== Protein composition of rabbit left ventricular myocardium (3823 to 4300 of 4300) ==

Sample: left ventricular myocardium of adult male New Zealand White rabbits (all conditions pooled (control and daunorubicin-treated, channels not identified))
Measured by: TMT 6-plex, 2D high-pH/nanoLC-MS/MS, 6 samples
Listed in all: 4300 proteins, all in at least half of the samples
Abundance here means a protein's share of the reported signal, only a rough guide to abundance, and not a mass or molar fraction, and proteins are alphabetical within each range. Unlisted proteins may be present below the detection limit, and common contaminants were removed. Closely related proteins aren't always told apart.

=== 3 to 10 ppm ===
gene_or_accession	name
A0A5F9C5D0	MHD domain-containing protein
A0A5F9CD15	Glutaredoxin domain-containing protein
A0A5F9CD97	Flavoprotein domain-containing protein
A0A5F9CER7	Cytospin-A
A0A5F9CFZ0	Ubiquitin-like domain-containing protein
A0A5F9CIN0	IRG-type G domain-containing protein
A0A5F9CKD2	ANK_REP_REGION domain-containing protein
A0A5F9CQQ9	Membrane spanning 4-domains A4A
A0A5F9CSN6	LYR motif-containing protein 9
A0A5F9CXV0	EGF-like domain-containing protein
A0A5F9D2D2	ACB domain-containing protein
A0A5F9D353	SCHIP-1 domain-containing protein
A0A5F9D5B4	AP complex subunit sigma
A0A5F9D782	small monomeric GTPase
A0A5F9D9Y3	STX16-NPEPL1 readthrough (NMD candidate)
A0A5F9DAL1	CBFD_NFYB_HMF domain-containing protein
A0A5F9DD85	SAM domain-containing protein
A0A5F9DHH8	Torsin
A0A5F9DRJ7	Alpha-2-macroglobulin
A0A5F9DTZ2	PWI domain-containing protein
A0A5F9DUU3	Pre-mRNA-splicing factor ISY1 homolog
AADAC	Arylacetamide deacetylase
ABCC9	ATP-binding cassette sub-family C member 9
ABHD12	2-arachidonoylglycerol hydrolase ABHD12
ABHD6	Abhydrolase domain containing 6
ABRA	Actin binding Rho activating protein
ABRACL	ABRA C-terminal like
ACAT2	Acetyl-CoA acetyltransferase 2
ACSL3	Acyl-CoA synthetase long chain family member 3
ADAM17	ADAM metallopeptidase domain 17
ADAMTS1	ADAM metallopeptidase with thrombospondin type 1 motif 1
ADAMTS14	ADAM metallopeptidase with thrombospondin type 1 motif 14
ADARB1	Adenosine deaminase RNA specific B1
ADGRE5	Adhesion G protein-coupled receptor E5
ADGRL2	Adhesion G protein-coupled receptor L2
ADPGK	ADP dependent glucokinase
AGO1	Argonaute RISC component 1
AGO3	Protein argonaute-3
AHCYL2	Adenosylhomocysteinase like 2
ALAS1	5-aminolevulinate synthase
ALDH16A1	Aldehyde dehydrogenase 16 family member A1
ALPK2	Alpha kinase 2
ANGEL2	Angel homolog 2
ANKRD17	Ankyrin repeat domain 17
AQP3	Aquaglyceroporin-3
ARHGAP12	Rho GTPase activating protein 12
ARHGAP35	Rho GTPase activating protein 35
ARIH2	RBR-type E3 ubiquitin transferase
ARL15	ADP ribosylation factor like GTPase 15
ASAP2	ArfGAP with SH3 domain, ankyrin repeat and PH domain 2
ASCC3	Activating signal cointegrator 1 complex subunit 3
ATAT1	Alpha-tubulin N-acetyltransferase 1
ATP1A2	Sodium/potassium-transporting ATPase subunit alpha
ATP6AP2	ATPase H(+)-transporting lysosomal accessory protein 2
AUP1	AUP1 lipid droplet regulating VLDL assembly factor
AVIL	Advillin
BAK1	BCL2 antagonist/killer 1
BCAS2	Pre-mRNA-splicing factor SPF27
BID	BH3-interacting domain death agonist
BIN1	Bridging integrator 1
BIN3	Bridging integrator 3
BIRC6	Baculoviral IAP repeat containing 6
BLOC1S2	Biogenesis of lysosomal organelles complex 1 subunit 2
BPI	Bactericidal permeability-increasing protein
BRAF	Non-specific serine/threonine protein kinase
C11orf68	Chromosome 11 open reading frame 68
C1QC	Complement C1q C chain
C2orf88	Small membrane A-kinase anchor protein
C4orf33	Chromosome 4 open reading frame 33
C5orf51	Chromosome 5 open reading frame 51
C6orf47	Chromosome 6 open reading frame 47
CALCRL	Calcitonin gene-related peptide type 1 receptor
CALHM5	Calcium homeostasis modulator family member 5
CAPN7	Calpain 7
CARM1	Coactivator-associated arginine methyltransferase 1
CASP3	Caspase-3
CASP7	Caspase 7
CCDC134	Coiled-coil domain containing 134
CCDC186	Coiled-coil domain containing 186
CCDC28A	Coiled-coil domain containing 28A
CCDC80	Coiled-coil domain containing 80
CCDC91	Coiled-coil domain containing 91
CCNYL1	Cyclin Y like 1
CD200	Ig-like domain-containing protein
CD302	CD302 molecule
CDC16	Cell division cycle 16
CDKN1B	Cyclin-dependent kinase inhibitor 1B
CDS2	Phosphatidate cytidylyltransferase
CEP170	Centrosomal protein 170
CFAP36	Cilia- and flagella-associated protein 36
CFHR5	Complement factor H related 5
CHERP	Calcium homeostasis endoplasmic reticulum protein
CHUK	Component of inhibitor of nuclear factor kappa B kinase complex
CIAO2B	FeS_assembly_P domain-containing protein
CLEC14A	C-type lectin domain containing 14A
CLIP2	CAP-Gly domain containing linker protein 2
CLSTN1	Calsyntenin 1
CMPK2	dTMP kinase
CNOT9	CCR4-NOT transcription complex subunit 9
COG3	Component of oligomeric Golgi complex 3
COG6	Conserved oligomeric Golgi complex subunit 6
COL6A6	Collagen type VI alpha 6 chain
COMMD8	COMM domain containing 8
COPS7B	COP9 signalosome subunit 7B
CORIN	Corin, serine peptidase
CPEB4	Cytoplasmic polyadenylation element binding protein 4
CPSF3	Cleavage and polyadenylation specific factor 3
CRTAP	Cartilage associated protein
CSTF3	Cleavage stimulation factor subunit 3
CUX1	Cut like homeobox 1
CWC15	Spliceosome-associated protein CWC15 homolog
CYP2U1	Cytochrome P450 family 2 subfamily U member 1
DAPK2	Death associated protein kinase 2
DCUN1D2	DCN1-like protein
DDO	D-aspartate oxidase
DHX30	RNA helicase
DHX36	RNA helicase
DIP2B	Disco interacting protein 2 homolog B
DNAJC1	DnaJ heat shock protein family (Hsp40) member C1
DNAJC25	DnaJ heat shock protein family (Hsp40) member C25
DPAGT1	GlcNAc-1-P transferase
DYNLT1	Dynein light chain Tctex-type 1
ECE1	Endothelin-converting enzyme 1
EFNB1	Ephrin B1
EFR3A	EFR3 homolog A
EGFLAM	EGF like, fibronectin type III and laminin G domains
EIF2AK2	Eukaryotic translation initiation factor 2 alpha kinase 2
EIF2B2	Translation initiation factor eIF2B subunit beta
EIF2B4	Translation initiation factor eIF2B subunit delta
EIF2B5	Translation initiation factor eIF2B subunit epsilon
EIF6	Eukaryotic translation initiation factor 6
ELMO1	Engulfment and cell motility 1
ENOSF1	Enolase superfamily member 1
ENPEP	Aminopeptidase
ENPP4	AP3A hydrolase
EOGT	EGF domain specific O-linked N-acetylglucosamine transferase
ERAL1	ERA-like protein 1
EXOC6B	Exocyst complex component
F13B	Coagulation factor XIII B chain
F3	Tissue factor
FAM120C	Family with sequence similarity 120C
FAM151B	Family with sequence similarity 151 member B
FAM177A1	Family with sequence similarity 177 member A1
FAM20B	FAM20B glycosaminoglycan xylosylkinase
FAM241B	Family with sequence similarity 241 member B
FASTKD1	FAST kinase domains 1
FAT1	FAT atypical cadherin 1
FBXL8	F-box domain-containing protein
FUBP3	Far upstream element binding protein 3
FUNDC1	FUN14 domain containing 1
G1SCI1	PCRF domain-containing protein
G1SFP6	N-acetyltransferase domain-containing protein
G1SIH7	RBR-type E3 ubiquitin transferase
G1SJF5	Microtubule associated protein 6
G1SKU9	Uncharacterized protein
G1SPX7	COMM domain-containing protein
G1SSD7	Vacuolar fusion protein CCZ1 homolog
G1SSF6	J domain-containing protein
G1SUX8	Uncharacterized protein
G1SVL5	GB1/RHD3-type G domain-containing protein
G1SVU1	BRCA2 and CDKN1A-interacting protein
G1SWB5	Cytohesin-2
G1T1Q5	A-kinase anchoring protein 13
G1T2L3	Large ribosomal subunit protein bL32m
G1T3Y3	Adipose-secreted signaling protein
G1T5L9	Ig-like domain-containing protein
G1TJW8	Pyridoxal phosphate binding protein
G1TLA8	tRNA-synt_1e domain-containing protein
G1TNT5	Fibrillar collagen NC1 domain-containing protein
G1TR60	BPTF-associated chromatin complex component 1
G1TUK1	Short coiled-coil protein
G1TXX8	Tripartite motif containing 21
G1U2V8	Apolipoprotein C-III
G1U2Y3	EKC/KEOPS complex subunit TPRKB
G1U387	AIG1-type G domain-containing protein
G1U411	ADF-H domain-containing protein
G1U8H8	RING-type domain-containing protein
G1U992	ArfGAP with RhoGAP domain, ankyrin repeat and PH domain 1
G6PC3	Glucose-6-phosphatase catalytic subunit 3
GAK	Cyclin G associated kinase
GATAD2B	GATA zinc finger domain containing 2B
GDPD1	Glycerophosphodiester phosphodiesterase domain containing 1
GNL1	G protein nucleolar 1 (putative)
GPNMB	Glycoprotein nmb
GRN	Granulin precursor
GRWD1	Glutamate rich WD repeat containing 1
GSDMD	Gasdermin D
H1-1	H1.1 linker histone, cluster member
HDHD3	Haloacid dehalogenase-like hydrolase domain-containing protein 3
HNRNPLL	Heterogeneous nuclear ribonucleoprotein L like
HOOK1	Hook microtubule tethering protein 1
HPF1	Histone PARylation factor 1
HS1BP3	HCLS1 binding protein 3
ICAM2	Intercellular adhesion molecule 2
IFT22	Intraflagellar transport 22
IGF2BP2	Insulin like growth factor 2 mRNA binding protein 2
IGFBP5	Insulin-like growth factor-binding protein 5
ILVBL	2-hydroxyacyl-CoA lyase 2
IPO11	Importin 11
IQSEC1	IQ motif and Sec7 domain ArfGEF 1
ITCH	E3 ubiquitin-protein ligase
JAM2	Junctional adhesion molecule 2
JAM3	Junctional adhesion molecule 3
KRAS	KRAS proto-oncogene, GTPase
L1CAM	Uncharacterized protein
L3HYPDH	Trans-3-hydroxy-L-proline dehydratase
LAMTOR1	Late endosomal/lysosomal adaptor and MAPK and MTOR activator 1
LARGE1	LARGE xylosyl- and glucuronyltransferase 1
LDLRAP1	Low density lipoprotein receptor adaptor protein 1
LETMD1	LETM1 domain containing 1
LGMN	Legumain
LHPP	Phospholysine phosphohistidine inorganic pyrophosphate phosphatase
LIG3	DNA ligase
LOC100345698	Transferrin
LOXL3	Lysyl oxidase homolog
LRIG1	Leucine rich repeats and immunoglobulin like domains 1
LRRC10	Leucine rich repeat containing 10
LRSAM1	Leucine rich repeat and sterile alpha motif containing 1
LUZP1	Leucine zipper protein 1
LYRM7	LYR motif containing 7
LZTS2	Leucine zipper putative tumor suppressor 2
MALSU1	Mitochondrial assembly of ribosomal large subunit 1
MAPK8	Mitogen-activated protein kinase
MB21D2	Mab-21 domain containing 2
MINDY2	Ubiquitin carboxyl-terminal hydrolase
MIOS	Meiosis regulator for oocyte development
MME	Neprilysin
MMP2	72 kDa type IV collagenase
MRPL10	Mitochondrial ribosomal protein L10
MRPL52	39S ribosomal protein L52, mitochondrial
MRPS14	28S ribosomal protein S14, mitochondrial
MTMR9	Myotubularin related protein 9
MTR	Methionine synthase
MTREX	Mtr4 exosome RNA helicase
MTSS1	MTSS I-BAR domain containing 1
MTUS1	Microtubule associated scaffold protein 1
MYCT1	MYC target 1
NAA30	N(alpha)-acetyltransferase 30, NatC catalytic subunit
NAA35	N-alpha-acetyltransferase 35, NatC auxiliary subunit
NAT1/NAT2	Arylamine N-acetyltransferase 1
NCBP2AS2	NCBP2 antisense 2 (head to head)
NCBP3	Nuclear cap-binding protein subunit 3
NDUFAF2	NADH:ubiquinone oxidoreductase complex assembly factor 2
NDUFAF6	NADH:ubiquinone oxidoreductase complex assembly factor 6
NF1	Neurofibromin 1
NF2	Neurofibromin 2
NMNAT1	Nicotinamide-nucleotide adenylyltransferase
NOA1	Nitric oxide associated 1
NPR2	Guanylate cyclase
NR3C1	Glucocorticoid receptor
NUDT13	NAD(+) diphosphatase
NUMB	Protein numb homolog
NUP133	Nucleoporin 133
NUP160	Nucleoporin 160
NUP35	Nucleoporin NUP53
NUP43	Nucleoporin 43
OAS3	2-5 oligoadenylate synthase
OASL	2-5-oligoadenylate synthetase like
OBTP	Overexpressed breast tumor protein homolog (Predicted)
OCRL	Phosphoinositide 5-phosphatase
OPA3	Outer mitochondrial membrane lipid metabolism regulator OPA3
OSBPL2	Oxysterol-binding protein
P3H4	7-methylguanosine phosphate-specific 5-nucleotidase
PAWR	Pro-apoptotic WT1 regulator
PBLD	Phenazine biosynthesis like protein domain containing
PCBD1	4a-hydroxytetrahydrobiopterin dehydratase
PCNT	Pericentrin
PDCD4	Programmed cell death protein 4
PEX3	Peroxisomal assembly protein PEX3
PGS1	CDP-diacylglycerol--glycerol-3-phosphate 3-phosphatidyltransferase
PHAX	Phosphorylated adapter RNA export protein
PHKG2	Phosphorylase kinase
PIGR	Polymeric immunoglobulin receptor
PISD	Phosphatidylserine decarboxylase proenzyme, mitochondrial
PLAAT3	Phospholipase A and acyltransferase 3
PLCB1	1-phosphatidylinositol 4,5-bisphosphate phosphodiesterase
PLCD3	Phosphoinositide phospholipase C
PLPP1	Lipid phosphate phosphohydrolase 1
PLPP7	Phospholipid phosphatase 7 (inactive)
PMVK	Phosphomevalonate kinase
PPFIA2	PTPRF interacting protein alpha 2
PPIG	Peptidylprolyl isomerase G
PPOX	Protoporphyrinogen oxidase
PPP1R21	Coiled-coil domain-containing protein 128
PPP2R5B	Serine/threonine-protein phosphatase 2A 56 kDa regulatory subunit beta isoform
PPP2R5C	Serine/threonine-protein phosphatase 2A 56 kDa regulatory subunit gamma isoform
PPP4R1	Protein phosphatase 4 regulatory subunit 1
PPP4R3A	Protein phosphatase 4 regulatory subunit 3A
PRCP	Prolylcarboxypeptidase
PRKG1	cGMP-dependent protein kinase 1
PROCR	Protein C receptor
PRRC2A	Proline rich coiled-coil 2A
PSAT1	Phosphoserine aminotransferase
PTBP2	Polypyrimidine tract binding protein 2
PTGES3L	Prostaglandin E synthase 3 like
PTPRA	Receptor-type tyrosine-protein phosphatase alpha
RABAC1	PRA1 family protein
RA_m006_jsm824E4r	Deoxyribonuclease
RBBP5	RB binding protein 5, histone lysine methyltransferase complex subunit
RBFOX1	RNA binding protein fox-1 homolog 1
RCC1L	RCC1 like
RELCH	RAB11 binding and LisH domain, coiled-coil and HEAT repeat containing
RGL2	Ral guanine nucleotide dissociation stimulator like 2
RGS10	Regulator of G protein signaling 10
RIPOR1	RHO family interacting cell polarization regulator 1
RNF214	Ring finger protein 214
RPL37	Large ribosomal subunit protein eL37
RPRD1A	Regulation of nuclear pre-mRNA domain containing 1A
RRAGA	Ras-related GTP-binding protein
RRP12	Ribosomal RNA processing 12 homolog
RWDD3	RWD domain-containing protein 3
SAR1B	Secretion associated Ras related GTPase 1B
SARAF	Store-operated calcium entry-associated regulatory factor
SASH1	SAM and SH3 domain containing 1
SCAF4	SR-related CTD associated factor 4
SCYL2	SCY1 like pseudokinase 2
SEC61G	Protein transport protein Sec61 subunit gamma
SEL1L	SEL1L adaptor subunit of ERAD E3 ubiquitin ligase
SF3B5	Splicing factor 3B subunit 5
SFXN1	Sidoreflexin
SHOC2	Leucine-rich repeat protein SHOC-2
SLC25A30	Solute carrier family 25 member 30
SMARCD2	SWI/SNF related, matrix associated, actin dependent regulator of chromatin, subfamily d, member 2
SMU1	SMU1 DNA replication regulator and spliceosomal factor
SNAPIN	SNARE-associated protein Snapin
SNRNP40	Small nuclear ribonucleoprotein U5 subunit 40
SNRPE	Small nuclear ribonucleoprotein E
SNW1	SNW domain-containing protein 1
SNX30	Sorting nexin-30
SPATA5	Spermatogenesis associated 5
STAT6	Signal transducer and activator of transcription
STBD1	Starch binding domain 1
STEAP3	STEAP3 metalloreductase
STK38	Serine/threonine kinase 38
STK4	Non-specific serine/threonine protein kinase
STX8	t-SNARE coiled-coil homology domain-containing protein
SUPT6H	Transcription elongation factor spt6
SV2C	Synaptic vesicle glycoprotein 2C
SYN1	Synapsin I
SYVN1	RING-type E3 ubiquitin transferase
TANC1	Tetratricopeptide repeat, ankyrin repeat and coiled-coil containing 1
TAPBP	TAP binding protein
TBC1D5	TBC1 domain family member 5
TBL2	Transducin beta like 2
TEK	Receptor protein-tyrosine kinase
THAP4	THAP domain containing 4
THTPA	Thiamine-triphosphatase
TIFA	TRAF interacting protein with forkhead associated domain
TIMM10B	zf-Tim10_DDP domain-containing protein
TIMP1	Metalloproteinase inhibitor 1
TM6SF1	Transmembrane 6 superfamily member 1
TMBIM1	Transmembrane BAX inhibitor motif containing 1
TMEM119	Transmembrane protein 119
TMEM87A	Transmembrane protein 87A
TNFAIP1	TNF alpha induced protein 1
TOR1A	Dystonia 1 protein
TRADD	Tumor necrosis factor receptor type 1-associated DEATH domain protein
TRAPPC11	Trafficking protein particle complex subunit 11
TRAPPC8	Trafficking protein particle complex 8
TRAPPC9	Trafficking protein particle complex 9
TUBGCP3	Gamma-tubulin complex component
UBA7	E1 ubiquitin-activating enzyme
UBAP1	Ubiquitin associated protein 1
UBE2J2	Ubiquitin conjugating enzyme E2 J2
UBQLN4	Ubiquilin 4
UBR1	E3 ubiquitin-protein ligase
UBXN7	UBX domain-containing protein
UFSP2	UFM1 specific peptidase 2
UHRF1BP1	UHRF1 binding protein 1
UPF2	UPF2 regulator of nonsense mediated mRNA decay
UPRT	Uracil phosphoribosyltransferase homolog
USP10	Ubiquitin carboxyl-terminal hydrolase
USP39	Ubiquitin specific peptidase 39
USP46	Ubiquitin carboxyl-terminal hydrolase
VCPIP1	Ubiquitinyl hydrolase 1
VPS37B	VPS37B subunit of ESCRT-I
VPS51	Vacuolar protein sorting-associated protein 51 homolog
VPS53	Vacuolar protein sorting-associated protein 53 homolog
VTI1A	Vesicle transport through interaction with t-SNAREs 1A
WASHC3	Coiled-coil domain-containing protein 53
WDR26	WD repeat domain 26
WDR47	WD repeat domain 47
WDR77	WD repeat domain 77
WDR81	WD repeat domain 81
WDR92	WD repeat domain 92
XPOT	Exportin-T
ZNF512	Zinc finger protein 512

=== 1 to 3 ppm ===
gene	name
A0A5F9CL34	nucleoside diphosphate phosphatase
A0A5F9CP60	CobW C-terminal domain-containing protein
A0A5F9CY87	Solute carrier family 7 member 5
A0A5F9D156	VPS33B late endosome and lysosome associated
ACP2	Acid phosphatase 2, lysosomal
ADCY6	Adenylate cyclase type 6
ALKBH7	AlkB homolog 7
ANKRD13A	Ankyrin repeat domain 13A
ARHGAP25	Rho GTPase activating protein 25
BABAM2	BRCA1-A complex subunit BRE
C1S	Complement C1s
CALCOCO1	Calcium binding and coiled-coil domain 1
CASP10	Caspase-10
CKMT1A	Creatine kinase
COG2	Component of oligomeric Golgi complex 2
COG5	Conserved oligomeric Golgi complex subunit 5
CROT	Carnitine O-octanoyltransferase
DDC	Dopa decarboxylase
DDX42	RNA helicase
DMAC2	Distal membrane arm assembly complex 2
DOP1B	DOP1 leucine zipper like protein B
DPH5	Diphthine methyl ester synthase
DUSP23	Dual specificity phosphatase 23
EPB42	Erythrocyte membrane protein band 4.2
EPM2AIP1	EPM2A interacting protein 1
FAM234A	Family with sequence similarity 234 member A
FTO	Alpha-ketoglutarate-dependent dioxygenase FTO
G1SGJ4	L-serine ammonia-lyase
G1STM7	Protein kinase domain-containing protein
GABPA	GA binding protein transcription factor subunit alpha
HARS2	Histidine--tRNA ligase
HEATR5A	HEAT repeat containing 5A
HYKK	Hydroxylysine kinase
ITFG1	Integrin alpha FG-GAP repeat containing 1
LOC103350776	Albumin domain-containing protein
LTN1	E3 ubiquitin-protein ligase listerin
NRM	Nuclear envelope membrane protein
P26203	15 kDa protein B
PDSS2	Decaprenyl diphosphate synthase subunit 2
PEX5	Peroxisomal targeting signal 1 receptor
PIH1D1	PIH1 domain containing 1
PIPOX	Sarcosine oxidase
PKIA	cAMP-dependent protein kinase inhibitor alpha
PLXNB1	Plexin B1
PNPLA6	Patatin like phospholipase domain containing 6
PODXL	Podocalyxin
PRKD1	Serine/threonine-protein kinase
PXK	PX domain containing serine/threonine kinase like
PYGO2	Pygopus family PHD finger 2
RABIF	RAB interacting factor
RAD50	Zinc-hook domain-containing protein
RALGAPB	Ral GTPase activating protein non-catalytic beta subunit
RBM14	RRM domain-containing protein
RICTOR	RPTOR independent companion of MTOR complex 2
RMC1	Regulator of MON1-CCZ1
SAMD9	Sterile alpha motif domain containing 9
SENP8	SUMO peptidase family member, NEDD8 specific
SERPINA9	Serpin family A member 9
SMAP2	Small ArfGAP2
SNX21	Sorting nexin family member 21
SREK1	Splicing regulatory glutamic acid and lysine rich protein 1
STEAP4	STEAP4 metalloreductase
STRADA	STE20 related adaptor alpha
TAOK1	TAO kinase 1
TBC1D22B	TBC1 domain family member 22B
TBC1D8B	TBC1 domain family member 8B
TFB1M	rRNA adenine N(6)-methyltransferase
TIMM22	Mitochondrial import inner membrane translocase subunit TIM22
TRIO	Non-specific serine/threonine protein kinase
TRIP12	E3 ubiquitin-protein ligase TRIP12
UBL7	Ubiquitin like 7
USP8	Ubiquitin specific peptidase 8
VMP1	Vacuole membrane protein 1
WTAP	Female-lethal(2)D homolog
XPR1	Xenotropic and polytropic retrovirus receptor 1
XRCC1	X-ray repair cross complementing 1
XRN2	5-3 exoribonuclease
YIF1B	Yip1 interacting factor homolog B, membrane trafficking protein
ZFYVE16	Zinc finger FYVE domain-containing protein

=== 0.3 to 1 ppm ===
gene	name
A0A5F9C6L5	SMB domain-containing protein
ABHD5	Abhydrolase domain containing 5
AGPAT1	1-acyl-sn-glycerol-3-phosphate acyltransferase
APOF	Apolipoprotein F
DPF2	Double PHD fingers 2
FAAH	Fatty acid amide hydrolase
GTPBP10	GTP binding protein 10
LSM5	U6 snRNA-associated Sm-like protein LSm5
RSL1D1	Ribosomal L1 domain containing 1
SIPA1L2	Signal induced proliferation associated 1 like 2
SNX17	Sorting nexin-17
TMEM50B	Transmembrane protein 50B